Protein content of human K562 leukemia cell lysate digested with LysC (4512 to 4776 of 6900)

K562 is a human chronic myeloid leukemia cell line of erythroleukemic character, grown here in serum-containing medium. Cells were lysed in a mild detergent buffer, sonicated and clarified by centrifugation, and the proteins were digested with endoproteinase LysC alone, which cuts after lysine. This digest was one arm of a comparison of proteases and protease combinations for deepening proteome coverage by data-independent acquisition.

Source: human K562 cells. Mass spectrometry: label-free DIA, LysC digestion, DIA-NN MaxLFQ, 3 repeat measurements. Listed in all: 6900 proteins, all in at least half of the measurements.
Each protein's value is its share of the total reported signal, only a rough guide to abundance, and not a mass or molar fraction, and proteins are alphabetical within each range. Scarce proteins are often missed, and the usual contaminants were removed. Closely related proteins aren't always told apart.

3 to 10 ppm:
* AAK1
* ABL2
* ACOT8
* ACSF3
* ADGRE5
* AGO1
* AGPAT3
* AKR1B1
* AKTIP
* ALG2
* ANAPC2
* ANKRD16
* ARB2A
* ARHGAP25
* ATF7IP
* ATG4A
* ATG4B
* ATG7
* ATP11B
* BACH1
* BANP
* BCL7A
* BCOR
* BICRAL
* BIRC2
* C1orf50
* C1orf52
* CARD9
* CARNMT1
* CARS2
* CBX2
* CBX8
* CCNT2
* CDC20
* CDC26
* CENPK
* CENPU
* CEP57
* CFAP97
* CFL2
* CHD7
* CHEK1
* CLK3
* COA8
* COG3
* COMMD10
* COMMD8
* CPNE2
* CPT1A
* CT55
* CWC25
* DBR1
* DCAF8
* DDB2
* DDX31
* DDX51
* DDX59
* DEGS1
* DERA
* DGKZ
* DICER1
* DMAC2
* DNAJB9
* DTWD1
* DVL2
* E2F3
* E2F4
* EHBP1
* ELP6
* ENPP3
* ETNK1
* FAM210B
* FAM3A
* FARS2
* FBXL18
* FBXO22
* FBXO4
* FCHSD1
* FER
* FEZ2
* FOXJ3
* FPGT
* GAMT
* GLTP
* GORASP1
* GPN2
* GRK6
* GSTM3
* GSTT1
* GTF3C3
* HERC1
* HOMER1
* HOXB4
* HSCB
* IBTK
* IKZF4
* IPO8
* IQSEC1
* IRAK1
* IRF2
* JUN
* KAZN
* KCTD9
* KDM6A
* KDM6B
* KIF18A
* KMT5A
* L3HYPDH
* L3MBTL2
* LACTB
* LCLAT1
* LEMD3
* LIN52
* LMAN2L
* LMO2
* LSM11
* LYSMD3
* MAP7
* MDP1
* MED6
* MED8
* MGA
* MICAL2
* MIOS
* MLXIP
* MMGT1
* MND1
* MTMR12
* MTRES1
* MTRF1L
* MTRFR
* MVK
* MYO19
* MYSM1
* NAB2
* NACC1
* NAP1L5
* NAXD
* NCAPG2
* NCKIPSD
* NCSTN
* NFIC
* NHSL3
* NPTN
* NSD2
* NSD3
* NUBP1
* NUDT22
* NXT1
* OTUD4
* PACS1
* PACSIN3
* PARP12
* PARP2
* PARS2
* PCGF6
* PHKG2
* PIBF1
* PIK3R2
* PIP4K2B
* PLBD2
* PMS2
* PNKD
* PNPLA8
* POLR2M
* POLR3C
* PPP1R21
* PPP3CA
* PRDM10
* PRKAR1B
* PTGR3
* PTPRA
* PXK
* R3HCC1
* RAB12
* RAB2B
* RAB3D
* RAB43
* RAF1
* RALBP1
* RALGAPA1
* RARS2
* RBAK
* RC3H1
* RCHY1
* RMND1
* RNASEH1
* RNF146
* RP9
* RPP25
* RPUSD4
* SDCCAG8
* SELENOS
* SETD1B
* SETMAR
* SFXN4
* SKI
* SLAIN2
* SLC12A2
* SLC25A40
* SMAD2
* SMG7
* SMG8
* SMYD2
* SMYD3
* SNX15
* SP6
* SPG11
* SPRY4
* STAT2
* STRIP1
* SYK
* SYNRG
* SYVN1
* TAF5
* TAOK1
* TBL1X
* TBP
* TDG
* TESC
* TEX264
* THBS1
* THEMIS2
* TNFAIP2
* TNIP1
* TOP3A
* TP53BP2
* TPST2
* TRAPPC2/TRAPPC2B
* TRIM4
* TRIM44
* TRIM59
* TRIM65
* TSEN2
* TTC21B
* TTC33
* TTC38
* TUSC2
* UBE2D1
* UBN1
* UBR1
* ULBP1
* URB2
* USP25
* UVRAG
* VARS2
* VPS13A
* VPS13D
* VPS26C
* VPS50
* WDR59
* WDR89
* WIPI2
* XXYLT1
* YIF1B
* ZKSCAN8
* ZNF106
* ZNF460
* ZNF48
* ZNF512B
* ZNF655
* ZNF813
* ZNF814
* ZNF845
* ZZEF1